## Tb927.5.3210 (small ubiquitin-related modifier), Trypanosoma brucei

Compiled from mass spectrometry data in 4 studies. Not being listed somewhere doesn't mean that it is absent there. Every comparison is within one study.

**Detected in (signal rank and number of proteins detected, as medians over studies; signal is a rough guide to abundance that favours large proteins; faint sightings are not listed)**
- bloodstream form — rank 1300 of 3900 (1 study)
- cultured cells — rank 1500 of 3700 (2 studies, 590 to 2300)

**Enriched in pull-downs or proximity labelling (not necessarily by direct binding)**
- YFP-BDF3 pull-down vs untagged control, in anti-GFP pull-downs from Trypanosoma brucei bloodstream-form cells: 20-fold (n=3)
- YFP-BDF5 pull-down vs untagged control, in anti-GFP pull-downs from Trypanosoma brucei bloodstream-form cells: 8.2-fold (n=3)